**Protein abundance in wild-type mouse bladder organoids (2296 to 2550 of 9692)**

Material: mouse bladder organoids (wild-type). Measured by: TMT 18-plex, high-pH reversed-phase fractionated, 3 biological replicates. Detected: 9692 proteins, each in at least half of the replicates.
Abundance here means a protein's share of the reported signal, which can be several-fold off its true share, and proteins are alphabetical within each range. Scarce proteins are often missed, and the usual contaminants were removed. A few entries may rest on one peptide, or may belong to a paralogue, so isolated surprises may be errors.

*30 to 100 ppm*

| gene | name |
| --- | --- |
| Acaa1a | 3-ketoacyl-CoA thiolase A, peroxisomal |
| Acbd5 | Acyl-CoA-binding domain-containing protein 5 |
| Acsf3 | Malonate--CoA ligase ACSF3, mitochondrial |
| Acss2 | Propionate--CoA ligase |
| Acy1 | N-acyl-L-amino-acid amidohydrolase |
| Acyp1 | Acylphosphatase |
| Adam10 | Disintegrin and metalloproteinase domain-containing protein 10 |
| Adi1 | Acireductone dioxygenase |
| Ado | 2-aminoethanethiol dioxygenase |
| Aldh1l1 | Cytosolic 10-formyltetrahydrofolate dehydrogenase |
| Anapc4 | Anaphase-promoting complex subunit 4 |
| Apoo | MICOS complex subunit Mic26 |
| Arglu1 | Arginine and glutamate-rich protein 1 |
| Arhgap12 | Rho GTPase-activating protein 12 |
| Arhgef40 | Rho guanine nucleotide exchange factor 40 |
| Arl3 | ADP-ribosylation factor-like protein 3 |
| Armh3 | Armadillo-like helical domain-containing protein 3 |
| Armt1 | Damage-control phosphatase ARMT1 |
| Aspscr1 | Tether containing UBX domain for GLUT4 |
| Atp11b | Phospholipid-transporting ATPase IF |
| Atp5f1d | ATP synthase F(1) complex subunit delta, mitochondrial |
| Atp6v0a1 | V-type proton ATPase subunit a |
| Atp6v1d | V-type proton ATPase subunit D |
| Atrx | Transcriptional regulator ATRX |
| B4galnt1 | Beta-1,4 N-acetylgalactosaminyltransferase 1 |
| Bcl2l15 | Bcl-2-like protein 15 |
| Bpnt2 | Golgi-resident adenosine 3',5'-bisphosphate 3'-phosphatase |
| Bysl | Bystin |
| Cab39l | Calcium-binding protein 39-like |
| Capn5 | Calpain-5 |
| Capza2 | F-actin-capping protein subunit alpha-2 |
| Casp6 | Caspase-6 |
| Cdc123 | Translation initiation factor eIF2 assembly protein |
| Cdc23 | Cell division cycle protein 23 homolog |
| Cdc42bpa | Non-specific serine/threonine protein kinase |
| Cdipt | CDP-diacylglycerol--inositol 3-phosphatidyltransferase |
| Cebpz | CCAAT/enhancer-binding protein zeta |
| Celf1 | CUGBP Elav-like family member 1 |
| Cep170 | Centrosomal protein of 170 kDa |
| Chd3 | DNA helicase |
| Chmp5 | Charged multivesicular body protein 5 |
| Chp1 | Calcineurin B homologous protein 1 |
| Cit | Citron Rho-interacting kinase |
| Clcc1 | Chloride channel CLIC-like protein 1 |
| Clns1a | Chloride channel, nucleotide sensitive 1A |
| Clybl | Citramalyl-CoA lyase, mitochondrial |
| Cmas | CMP-N-acetylneuraminic acid synthase |
| Cog3 | Component of oligomeric Golgi complex 3 |
| Cog6 | Conserved oligomeric Golgi complex subunit 6 |
| Cops3 | COP9 signalosome complex subunit 3 |
| Coro1c | Coronin-1C |
| Cpt1a | Carnitine O-palmitoyltransferase 1, liver isoform |
| Crk | Adapter molecule crk |
| Crybg2 | Crystallin beta-gamma domain-containing 2 |
| Ctsa | Carboxypeptidase |
| Cwc15 | Spliceosome-associated protein CWC15 homolog |
| Cyc1 | Cytochrome c1, heme protein, mitochondrial |
| Dcaf5 | DDB1- and CUL4-associated factor 5 |
| Ddx20 | Probable ATP-dependent RNA helicase DDX20 |
| Ddx54 | ATP-dependent RNA helicase DDX54 |
| Dhcr24 | Delta(24)-sterol reductase |
| Diablo | Diablo IAP-binding mitochondrial protein |
| Dnajb6 | DnaJ homolog subfamily B member 6 |
| Eci1 | Enoyl-CoA delta isomerase 1, mitochondrial |
| Eif2b4 | Translation initiation factor eIF2B subunit delta |
| Entpd5 | Ectonucleoside triphosphate diphosphohydrolase 5 |
| Erlin1 | Erlin-1 |
| Esf1 | ESF1 homolog |
| Ewsr1 | RNA-binding protein EWS |
| Fam114a2 | Protein FAM114A2 |
| Fkbp8 | Peptidyl-prolyl cis-trans isomerase FKBP8 |
| Flnc | Filamin-C |
| Fuca2 | Plasma alpha-L-fucosidase |
| Gcc1 | GRIP and coiled-coil domain-containing protein 1 |
| Git1 | ARF GTPase-activating protein GIT1 |
| Gja1 | Gap junction alpha-1 protein |
| Glul | Glutamine synthetase |
| Gmppa | Mannose-1-phosphate guanylyltransferase regulatory subunit alpha |
| Gnaq | Guanine nucleotide-binding protein G(q) subunit alpha |
| Golga1 | Golgin subfamily A member 1 |
| Grk2 | Beta-adrenergic receptor kinase 1 |
| Gtf3c4 | General transcription factor 3C polypeptide 4 |
| H2-K1 | H-2 class I histocompatibility antigen, K-B alpha chain |
| H2az2 | Histone H2A.V |
| Hars2 | Histidine--tRNA ligase, mitochondrial |
| Hat1 | Histone acetyltransferase type B catalytic subunit |
| Hells | Lymphocyte-specific helicase |
| Hspbp1 | Hsp70-binding protein 1 |
| Igbp1 | Immunoglobulin-binding protein 1 |
| Ikbkb | Inhibitor of nuclear factor kappa-B kinase subunit beta |
| Il33 | Interleukin-33 |
| Inpp5f | Phosphatidylinositide phosphatase SAC2 |
| Inppl1 | Phosphatidylinositol 3,4,5-trisphosphate 5-phosphatase 2 |
| Ints7 | Integrator complex subunit 7 |
| Itprid2 | Protein ITPRID2 |
| Junb | Transcription factor JunB |
| Kdm5c | Lysine-specific demethylase 5C |
| Kif11 | Kinesin-like protein KIF11 |
| Kifc5b | Kinesin-like protein |
| Kyat1 | Kynurenine--oxoglutarate transaminase 1 |
| Larp7 | La-related protein 7 |
| Lemd3 | Inner nuclear membrane protein Man1 |
| Lin7c | Protein lin-7 homolog C |
| Lpp | Lipoma-preferred partner homolog |
| Lrrfip2 | Leucine-rich repeat flightless-interacting protein 2 |
| Lsm12 | Protein LSM12 |
| Lyar | Cell growth-regulating nucleolar protein |
| Manba | Beta-mannosidase |
| Manf | Armet protein |
| Map2k4 | Dual specificity mitogen-activated protein kinase kinase 4 |
| Map6 | Microtubule-associated protein 6 |
| Mapk13 | Mitogen-activated protein kinase 13 |
| Mapre3 | Microtubule-associated protein RP/EB family member 3 |
| Mark2 | Serine/threonine-protein kinase MARK2 |
| Mat2b | Methionine adenosyltransferase 2 subunit beta |
| Memo1 | Protein MEMO1 |
| Mettl16 | U6 small nuclear RNA (adenine-(43)-N(6))-methyltransferase |
| Mfsd10 | Major facilitator superfamily domain-containing protein 10 |
| Mgat5 | Alpha-1,6-mannosylglycoprotein 6-beta-N-acetylglucosaminyltransferase A |
| Mocs3 | Adenylyltransferase and sulfurtransferase MOCS3 |
| Mri1 | Methylthioribose-1-phosphate isomerase |
| Mrpl23 | 39S ribosomal protein L23, mitochondrial |
| Mrpl24 | Large ribosomal subunit protein uL24m |
| Mrpl28 | Large ribosomal subunit protein bL28m |
| Mrpl3 | Large ribosomal subunit protein uL3m |
| Mrpl46 | Large ribosomal subunit protein mL46 |
| Mrpl49 | Large ribosomal subunit protein mL49 |
| Mrps22 | Small ribosomal subunit protein mS22 |
| Mrps9 | Small ribosomal subunit protein uS9m |
| Mrtfb | Myocardin-related transcription factor B |
| Mrto4 | mRNA turnover protein 4 homolog |
| Mtatp8 | ATP synthase F(0) complex subunit 8 |
| Mtx1 | Metaxin-1 |
| Nav1 | Neuron navigator 1 |
| Ncbp2 | Nuclear cap-binding protein subunit 2 |
| Nelfb | Negative elongation factor B |
| Nifk | MKI67 FHA domain-interacting nucleolar phosphoprotein |
| Nit2 | Omega-amidase NIT2 |
| Nme1 | Nucleoside diphosphate kinase A |
| Nol9 | Polynucleotide 5'-hydroxyl-kinase NOL9 |
| Nt5dc1 | 5'-nucleotidase domain-containing protein 1 |
| Nt5dc2 | 5'-nucleotidase domain-containing 2 |
| Nudt12 | NAD-capped RNA hydrolase NUDT12 |
| Nudt5 | ADP-sugar pyrophosphatase |
| P4ha2 | Procollagen-proline 4-dioxygenase |
| Pacs1 | Phosphofurin acidic cluster sorting protein 1 |
| Paip1 | Polyadenylate-binding protein-interacting protein 1 |
| Parp3 | Protein mono-ADP-ribosyltransferase PARP3 |
| Pdk3 | [Pyruvate dehydrogenase (acetyl-transferring)] kinase isozyme 3, mitochondrial |
| Pigs | GPI-anchor transamidase component PIGS |
| Pin4 | Peptidyl-prolyl cis-trans isomerase NIMA-interacting 4 |
| Pir | Pirin |
| Plxna1 | Plexin-A1 |
| Plxnb1 | Plexin-B1 |
| Poglut1 | Protein O-glucosyltransferase 1 |
| Pogz | Pogo transposable element with ZNF domain |
| Pold1 | DNA polymerase delta catalytic subunit |
| Ppcs | Phosphopantothenate--cysteine ligase |
| Ppfibp2 | Liprin-beta-2 |
| Ppif | Peptidyl-prolyl cis-trans isomerase F, mitochondrial |
| Ppp1r2 | Protein phosphatase inhibitor 2 |
| Ppp1r21 | Protein phosphatase 1 regulatory subunit 21 |
| Ppp2r5a | Serine/threonine-protein phosphatase 2A 56 kDa regulatory subunit alpha isoform |
| Ppp2r5e | Serine/threonine-protein phosphatase 2A 56 kDa regulatory subunit epsilon isoform |
| Ppp4r2 | Serine/threonine-protein phosphatase 4 regulatory subunit 2 |
| Ppwd1 | Peptidylprolyl isomerase domain and WD repeat-containing protein 1 |
| Prdx4 | Peroxiredoxin-4 |
| Prmt3 | Protein arginine N-methyltransferase 3 |
| Prps2 | Ribose-phosphate pyrophosphokinase 2 |
| Ptges2 | Prostaglandin E synthase 2 |
| Ptk2 | Focal adhesion kinase 1 |
| Ptk2b | Protein-tyrosine kinase 2-beta |
| Ptpre | Receptor-type tyrosine-protein phosphatase |
| Pum3 | Pumilio homolog 3 |
| Pus1 | Pseudouridylate synthase 1 homolog |
| Q9D937 | Uncharacterized protein C11orf98 homolog |
| Rab24 | Ras-related protein Rab-24 |
| Raph1 | Ras association (RalGDS/AF-6) and pleckstrin homology domains 1 |
| Rasa4 | Ras GTPase-activating protein 4 |
| Rbm14 | RNA-binding protein 14 |
| Rbm22 | Pre-mRNA-splicing factor RBM22 |
| Rbm27 | RNA-binding protein 27 |
| Rbm5 | RNA-binding protein 5 |
| Rcn1 | Reticulocalbin-1 |
| Rdh11 | Retinol dehydrogenase 11 |
| Reps1 | RalBP1-associated Eps domain-containing protein 1 |
| Rhot1 | Mitochondrial Rho GTPase 1 |
| Rplp1 | Large ribosomal subunit protein P1 |
| Rras | Ras-related protein R-Ras |
| Scaf8 | SR-related and CTD-associated factor 8 |
| Scyl1 | N-terminal kinase-like protein |
| Sdf4 | 45 kDa calcium-binding protein |
| Sec24d | Sec24-related gene family, member D (S. cerevisiae) |
| Sec61b | Protein transport protein Sec61 subunit beta |
| Sephs1 | Selenide, water dikinase 1 |
| Sh3bp4 | SH3 domain-binding protein 4 |
| Sh3d19 | SH3 domain-containing protein 19 |
| Sipa1l1 | Signal-induced proliferation-associated 1-like protein 1 |
| Slain2 | SLAIN motif-containing protein 2 |
| Slc2a1 | Solute carrier family 2, facilitated glucose transporter member 1 |
| Slc44a2 | Choline transporter-like protein 2 |
| Smc5 | Structural maintenance of chromosomes protein 5 |
| Smg8 | Nonsense-mediated mRNA decay factor SMG8 |
| Smndc1 | Survival of motor neuron-related-splicing factor 30 |
| Sms | Spermine synthase |
| Sntb2 | Beta-2-syntrophin |
| Spag7 | Sperm-associated antigen 7 |
| Srgap2 | SLIT-ROBO Rho GTPase-activating protein 2 |
| Srsf11 | Serine and arginine-rich-splicing factor 11 |
| Ssbp1 | Single-stranded DNA-binding protein, mitochondrial |
| Stn1 | CST complex subunit STN1 |
| Strbp | Spermatid perinuclear RNA-binding protein |
| Supv3l1 | ATP-dependent RNA helicase SUPV3L1, mitochondrial |
| Szrd1 | SUZ domain-containing protein 1 |
| Tab1 | TGF-beta-activated kinase 1 and MAP3K7-binding protein 1 |
| Tars2 | Threonine--tRNA ligase, mitochondrial |
| Tatdn1 | Deoxyribonuclease TATDN1 |
| Tbk1 | Serine/threonine-protein kinase TBK1 |
| Tbrg4 | FAST kinase domain-containing protein 4 |
| Tbx3 | T-box transcription factor TBX3 |
| Tigar | Fructose-2,6-bisphosphatase TIGAR |
| Timm50 | Mitochondrial import inner membrane translocase subunit TIM50 |
| Tmed7 | Transmembrane p24-trafficking protein 7 |
| Tns4 | Tensin-4 |
| Topbp1 | DNA topoisomerase 2-binding protein 1 |
| Tpp1 | Tripeptidyl-peptidase 1 |
| Trappc12 | Trafficking protein particle complex subunit 12 |
| Trappc8 | Trafficking protein particle complex 8 |
| Trim56 | E3 ubiquitin-protein ligase TRIM56 |
| Tsc22d4 | TSC22 domain family protein 4 |
| Uap1l1 | UDP-N-acetylhexosamine pyrophosphorylase-like protein 1 |
| Ube2g1 | Ubiquitin-conjugating enzyme E2 G1 |
| Ube2q1 | Ubiquitin-conjugating enzyme E2 Q1 |
| Ubfd1 | Ubiquitin domain-containing protein UBFD1 |
| Ubr3 | E3 ubiquitin-protein ligase UBR3 |
| Uckl1 | Uridine-cytidine kinase-like 1 |
| Usp25 | Ubiquitin carboxyl-terminal hydrolase 25 |
| Usp39 | Ubiquitin carboxyl-terminal hydrolase 39 |
| Utp14a | U3 small nucleolar RNA-associated protein 14 homolog A |
| Vamp8 | Vesicle-associated membrane protein 8 |
| Vcpip1 | Deubiquitinating protein VCPIP1 |
| Vps18 | Vacuolar protein sorting-associated protein 18 homolog |
| Vps29 | Vacuolar protein sorting-associated protein 29 |
| Vps53 | Vacuolar protein sorting-associated protein 53 homolog |
| Washc4 | WASH complex subunit 4 |
| Wdr36 | WD repeat domain 36 |
| Wdr45b | WD repeat domain phosphoinositide-interacting protein 3 |
| Wiz | Protein Wiz |
| Wls | Protein wntless homolog |
| Xpo4 | Exportin-4 |
| Yy1 | Transcriptional repressor protein YY1 |
| Zdhhc5 | Palmitoyltransferase ZDHHC5 |
| Zfp185 | Zinc finger protein 185 |
| Znfx1 | NFX1-type zinc finger-containing protein 1 |
| Zyx | Zyxin |